**SAOUHSC_00795 (Glyceraldehyde-3-phosphate dehydrogenase), Staphylococcus aureus**

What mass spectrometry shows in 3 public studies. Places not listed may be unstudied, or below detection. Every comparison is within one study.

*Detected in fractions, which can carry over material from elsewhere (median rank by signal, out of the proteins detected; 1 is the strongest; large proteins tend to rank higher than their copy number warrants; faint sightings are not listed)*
- cultured cells, cell surface  #130 of 750 (1 study)

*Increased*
- ciprofloxacin-resistant Staphylococcus aureus (strain NCTC 8325 background) | A549 cell infection environment vs TSB medium | 2-fold (n=3)
- ciprofloxacin-sensitive Staphylococcus aureus (strain NCTC 8325 background) | A549 cell infection environment vs TSB medium | 2.2-fold (n=3)

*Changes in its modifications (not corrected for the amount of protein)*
- Y330 phosphorylation (Q2G032): Staphylococcus aureus NCTC 8325 cells | acidic pH 5.5 vs pH 7.4, wild type | 1.6-fold lower (n=4)